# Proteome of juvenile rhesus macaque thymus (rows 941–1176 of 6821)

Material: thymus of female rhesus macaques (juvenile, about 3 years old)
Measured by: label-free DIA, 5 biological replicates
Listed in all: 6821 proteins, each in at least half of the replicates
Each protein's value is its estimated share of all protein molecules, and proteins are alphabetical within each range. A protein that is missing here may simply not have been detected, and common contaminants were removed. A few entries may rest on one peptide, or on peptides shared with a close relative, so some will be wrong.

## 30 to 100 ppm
A0A1D5Q066
A0A1D5Q182
A0A1D5Q2R6 – Purine rich element binding protein A
A0A1D5Q473
A0A1D5Q4G7
A0A1D5Q507
A0A1D5Q6B6 – Large ribosomal subunit protein eL24
A0A1D5Q750
A0A1D5Q8X5
A0A1D5Q8Y7
A0A1D5Q901
A0A1D5QB27
A0A1D5QBE1
A0A1D5QBY3
A0A1D5QHC6
A0A1D5QKA9
A0A1D5QKU8
A0A1D5QLA4
A0A1D5QLC1
A0A1D5QQR3
A0A1D5QRB7
A0A1D5QS47
A0A1D5QTJ0
A0A1D5QUD4
A0A1D5QUI1
A0A1D5QV29
A0A1D5QZJ9
A0A1D5R126
A0A1D5R6A7
A0A1D5R9A4
A0A1D5RBK6
A0A1D5RBQ9
A0A1D5RD58
A0A1D5RG58
AARS1 – Alanine--tRNA ligase [A0A1D5QQI4]
ACIN1 – Apoptotic chromatin condensation inducer in the nucleus [A0A1D5QZ94]
ACOT13 – Acyl-coenzyme A thioesterase 13 [F6PMY5]
ACY1 – Aminoacylase-1 [H9EWL7]
ADD1 – Alpha-adducin [F7HMM7]
ADH5 – S-(hydroxymethyl)glutathione dehydrogenase [A0A1D5Q1R6]
ADSL – Adenylosuccinate lyase [H9F8L9]
ALDH1L2 – 10-formyltetrahydrofolate dehydrogenase [F6W9P8]
AQP3 – Aquaporin-3 [F7EHP2]
ARGLU1 – Arginine and glutamate rich 1 [F7HNY2]
ARHGAP45 – Rho GTPase-activating protein 45 [A0A1D5QK66]
ARMC2 – Armadillo repeat-containing protein 2 [H9EZ30]
ARMC5 – Armadillo repeat containing 5 [A0A1D5R1Z5]
ATP1A1 – Sodium/potassium-transporting ATPase subunit alpha [F7HE84]
ATP5I – ATP synthase F(0) complex subunit e, mitochondrial [H9FVS9]
ATP5MF – Pentatricopeptide repeat-containing protein 1, mitochondrial [A0A1D5Q3R2]
ATP6V1A – V-type proton ATPase catalytic subunit A [F7HT50]
AZU1 – Azurocidin [F6QFF9]
BCLAF1 – BCL2 associated transcription factor 1 [H9G2F8]
BIN2 – Bridging integrator 2 [F7FDG5]
CA1 – Carbonic anhydrase [F7CLQ5]
CASP6 – Caspase-6 [A0A1D5RJK7]
CAV1 – Caveolin-1 [F7C1V2]
CBX1 – Chromobox 1 [F7GRX5]
CCAR1 – Cell division cycle and apoptosis regulator protein 1 [F6TNW6]
CD44 – CD44 antigen [F6ZDW3]
CDC5L – Cell division cycle 5-like protein [F7BX98]
CENPVL3 – Centromere protein V like 3 [F7CUC3]
CMA1 – Chymase [F6SAJ2]
CPSF7 – Cleavage and polyadenylation specificity factor subunit 7 [A0A1D5QDE6]
CTSV – Cathepsin V [F6U683]
DCTN2 – Dynactin subunit 2 [F6UW67]
DDX39A – RNA helicase [A0A1D5RCV1]
DDX6 – Probable ATP-dependent RNA helicase DDX6 [H9FQP5]
DERL1 – Derlin [A0A1D5QL17]
DNAJA2 – DnaJ homolog subfamily A member 2 [G7NP88]
EGK_01062 – Adenosylhomocysteinase [G7MIF1]
EGK_01867 – Laminin subunit gamma-1 [G7MF40]
EGK_01892 – Torsin-1A-interacting protein 1 [G7MF61]
EGK_03077 – E3 ubiquitin-protein ligase RBX1 [G7N3Y0]
EGK_04259 – Cytochrome c oxidase subunit [G7N5T5]
EGK_04626 – 3-hydroxyisobutyryl-CoA hydrolase [G7N8I4]
EGK_04990 – Protein phosphatase 1 regulatory subunit 7 [G7N9D7]
EGK_06285 – Mitochondrial carrier homolog 2 [G7NDF0]
EGK_07364 – Stomatin [G7NG13]
EGK_07498 – Endoplasmic reticulum resident protein 44 [G7NEX7]
EGK_08045 – Arachidonate 15-lipoxygenase [G7NHX5]
EGK_08060 – Mitochondrial 2-oxoglutarate/malate carrier protein [G7NI38]
EGK_10413 – Peptidyl-prolyl cis-trans isomerase [G7NLF2]
EGK_11536 – ADP-ribosylation factor [G7ML03]
EGK_13264 – Carbonyl reductase (NADPH) [G7MMT6]
EGK_13943 – Peroxisomal ATPase PEX1 [G7MLW6]
EGK_14547 – Testicular H1 histone [G7MR24]
EGK_15996 – Cytochrome P450 [G7MTL1]
EGK_16645 – Creatine kinase S-type, mitochondrial [G7MV65]
EGK_18389 – Acylphosphatase [G7MYU3]
EGK_20384 – Peptidyl-prolyl cis-trans isomerase D [G7NSZ6]
EGK_20722 – Ku domain-containing protein [G7NSF2]
EIF2S1 – Eukaryotic translation initiation factor 2 subunit 1 [F7EFD7]
EIF2S3 – protein-synthesizing GTPase [F7DQV0]
EIF3F – Eukaryotic translation initiation factor 3 subunit F [F6V6M4]
EIF3I – Eukaryotic translation initiation factor 3 subunit I [H9G180]
ENO2 – phosphopyruvate hydratase [F6X1V9]
EPHX1 – Epoxide hydrolase [F6XTA5]
ERICH3 – Quinone oxidoreductase [F7GRD2]
ESYT1 – Extended synaptotagmin-1 [A0A1D5QPB7]
ETF1 – Eukaryotic peptide chain release factor subunit 1 [F7CTK0]
ETHE1 – Persulfide dioxygenase ETHE1, mitochondrial [G7NM78]
EWSR1 – RNA-binding protein EWS [F7FHZ4]
F11R – Junctional adhesion molecule A [F6V2A5]
F6QAL8
F6S2N2
F6W0F3 – Large ribosomal subunit protein eL34
F6W2W2
F6WIE8
F6XY31
F6YW79
F7EJW4 – NADH dehydrogenase [ubiquinone] iron-sulfur protein 5
F7GKI2
F7H6A2
F7HLH9
F7HQD3
F7HQL2
F7HUF4
FAH – Fumarylacetoacetase [F7HLF5]
FAM98B – Family with sequence similarity 98 member B [A0A1D5Q0V2]
FEN1 – Flap endonuclease 1 [F7H3Z6]
FIS1 – Claudin [F7CD22]
FLJ36031 – Uncharacterized protein C7orf74 [H9FK47]
FYN – Tyrosine-protein kinase [H9FSC3]
G6PD – Glucose-6-phosphate 1-dehydrogenase [H9ESN5]
G7MTQ3
G7NSK0
GIMAP4 – GTPase, IMAP family member 4 [F6W7B1]
GLRX3 – Glutaredoxin-3 [F7HH37]
GLRX5 – Glutaredoxin-related protein 5, mitochondrial [F7HJB2]
GNAI3 – G protein subunit alpha i3 [F6VL43]
GNL1 – Guanine nucleotide-binding protein-like 1 [G7MRF1]
GPX1 – Glutathione peroxidase [F7GVP7]
GRB2 – Growth factor receptor-bound protein 2 [G7NGP6]
GYG1 – glycogenin glucosyltransferase [A0A1D5RA91]
H1FX – Histone H1x [H9YV41]
HEXB – Beta-hexosaminidase [F7FNG8]
HINT2 – Histidine triad nucleotide binding protein 2 [F7GRL0]
HPRT1 – Hypoxanthine phosphoribosyltransferase [H9EQK3]
HSD17B4 – Peroxisomal multifunctional enzyme type 2 [H9Z8E0]
HSP90AA1 – Heat shock protein HSP 90-alpha isoform 2 [H9F7Z4]
HSPA4L – Heat shock 70 kDa protein 4L [H9FRE5]
IDH3B – Isocitrate dehydrogenase [NAD] subunit, mitochondrial [F6URC2]
IKZF1 – IKAROS family zinc finger 1 [F6YC72]
IMPA1 – Inositol-1-monophosphatase [A0A1D5R7P5]
IMPDH2 – Inosine-5'-monophosphate dehydrogenase [F6VXT4]
KRAS – small monomeric GTPase [F6SG80]
LANCL1 – Glutathione S-transferase LANCL1 [A0A1D5QU99]
LOC100425930 – Tryptase delta 1 [F7DRM2]
LOC695267 – Supervillin [F7D157]
LOC708660 – Ubiquinol-cytochrome c reductase hinge protein [F6Z424]
LRPPRC – Leucine-rich PPR motif-containing protein, mitochondrial [H9FNG0]
LRRC47 – Leucine-rich repeat-containing protein 47 [H9F6E2]
LTF – Lactotransferrin [F7BYZ5]
MAL2 – Mal, T cell differentiation protein 2 [F6ZLH9]
Mamu-A1 – MHC class I antigen [A1JUR2]
Mamu-DRB – MHC class II DRB antigen [I1XBZ8]
MAOA – Amine oxidase [F7D3I3]
MAT2B – Methionine adenosyltransferase 2 subunit beta [F6RZ93]
MCM4 – DNA replication licensing factor MCM4 [F6SNE5]
MRPS36 – 28S ribosomal protein S36, mitochondrial [H9YXX5]
MTA2 – Metastasis associated 1 family member 2 [I0FWD5]
NAP1L4 – Nucleosome assembly protein 1 like 4 [A0A1D5R076]
NARS1 – Asparagine--tRNA ligase, cytoplasmic [A0A1D5QCG7]
ND3 – NADH-ubiquinone oxidoreductase chain 3 [A0A088CEX5]
NDUFA10 – NADH dehydrogenase [ubiquinone] 1 alpha subcomplex subunit 10, mitochondrial [A0A1D5QYX5]
NECAP1 – Adaptin ear-binding coat-associated protein 1 [F7DZS2]
NFYB – Nuclear transcription factor Y subunit beta [A0A1D5Q0C9]
NHP2 – H/ACA ribonucleoprotein complex subunit 2 [I0FLZ7]
NID1 – Nidogen-1 [F7DF16]
NOC2L – NOC2 like nucleolar associated transcriptional repressor [F7ANR7]
NOP56 – Nucleolar protein 56 [F6R553]
NUDC – Nuclear migration protein nudC [H9Z4J0]
NUDT21 – Cleavage and polyadenylation specificity factor subunit 5 [G7NPC1]
NUP133 – Nucleoporin 133 [F6SAY2]
NUP93 – Nuclear pore complex protein Nup93 [G7NPT2]
OTUB1 – Ubiquitin thioesterase OTUB1 [H9FBH2]
OXCT1 – Succinyl-CoA:3-ketoacid-coenzyme A transferase [F7GQS5]
P82317 – Neutrophil defensin 2
PAICS – Bifunctional phosphoribosylaminoimidazole carboxylase/phosphoribosylaminoimidazole succinocarboxamide synthetase [F7GPV6]
PAK1 – non-specific serine/threonine protein kinase [H9EM79]
PAK2 – non-specific serine/threonine protein kinase [F7GWI2]
PCNP – PEST proteolytic signal-containing nuclear protein [F6R4G2]
PDCD5 – Programmed cell death protein 5 [F6S8R2]
PGM1 – Phosphoglucomutase 1 [F7G9Y1]
PIN1 – Peptidyl-prolyl cis-trans isomerase [I2CYP4]
PITHD1 – PITH domain-containing protein 1 [F7CKL5]
PLG – Plasminogen [P12545]
PML – Protein PML [H9ZA72]
PRPF8 – Pre-mRNA-processing-splicing factor 8 [G7NHM1]
PSMB10 – Proteasome subunit beta [G7NQ75]
PSMB3 – Proteasome subunit beta [F7EIY0]
PSMC4 – 26S proteasome regulatory subunit 6B [F7HIL8]
PSMD11 – 26S proteasome non-ATPase regulatory subunit 11 [G7NGU5]
PSMD14 – 26S proteasome non-ATPase regulatory subunit 14 [A0A1D5Q405]
PSMD2 – 26S proteasome non-ATPase regulatory subunit 2 [F6R1X3]
PSMD6 – 26S proteasome non-ATPase regulatory subunit 6 [F7GFM2]
PSME2 – Proteasome activator complex subunit 2 [F7FF43]
PTPN6 – Tyrosine-protein phosphatase non-receptor type [I0FMS6]
PYGB – Alpha-1,4 glucan phosphorylase [F6RV78]
QDPR – Dihydropteridine reductase [F6TQR0]
QPRT – Nicotinate-nucleotide pyrophosphorylase [carboxylating] [A0A1D5RE81]
RAB5C – small monomeric GTPase [A0A1D5QW07]
RBM45 – RNA-binding protein 45 [F6UTG6]
RNASE6 – Ribonuclease K6 [F7G6N3]
RTRAF – RNA transcription, translation and transport factor protein [F7E9I3]
SAFB – Scaffold attachment factor B [A0A1D5QFS4]
SAMM50 – SAMM50 sorting and assembly machinery component [A0A1D5R0W5]
SAP18 – Histone deacetylase complex subunit SAP18 [F7CXR4]
SARS1 – Serine--tRNA ligase, cytoplasmic [H9FY84]
SCP2 – Sterol carrier protein 2 [A0A1D5QEZ7]
SEC23B – Protein transport protein SEC23 [G7N322]
SH3BP1 – SH3 domain binding protein 1 [F6QUV4]
SLC25A1 – Tricarboxylate transport protein, mitochondrial [A0A1D5RH47]
SMC1A – Structural maintenance of chromosomes protein [G7NRH2]
SMC3 – Structural maintenance of chromosomes protein [G7N144]
SPN – Sialophorin [F7FTV3]
SRRM2 – Serine/arginine repetitive matrix 2 [A0A1D5RIX1]
STRBP – Spermatid perinuclear RNA-binding protein [F7H6I5]
SUN2 – SUN domain-containing protein 2 isoform b [H9FSI8]
TCERG1 – Transcription elongation regulator 1 [A0A1D5Q9H3]
TGM2 – Protein-glutamine gamma-glutamyltransferase 2 [F6ZTT6]
THOP1 – Thimet oligopeptidase [H9FZ26]
TIMM13 – Mitochondrial import inner membrane translocase subunit [F6R7Z6]
TMOD3 – Tropomodulin-3 [F7C5M5]
TMX1 – Thioredoxin-related transmembrane protein 1 [F7FWZ6]
TOP2B – DNA topoisomerase 2 [A0A1D5R7M0]
TP53RK – non-specific serine/threonine protein kinase [G7N4L7]
TPM2 – Tropomyosin 2 [H9FZ58]
TRAF3IP3 – TRAF3 interacting protein 3 [G7MEN8]
TST – Sulfurtransferase [F7ENR1]
TWF2 – Twinfilin actin binding protein 2 [F6UZG1]
USMG5 – Up-regulated during skeletal muscle growth protein 5 [F7FIY7]
USP14 – Ubiquitin carboxyl-terminal hydrolase [A0A1D5QG07]
VPS35 – Vacuolar protein sorting-associated protein 35 [A0A1D5QC07]
WARS – Tryptophan--tRNA ligase, cytoplasmic [H9FZE6]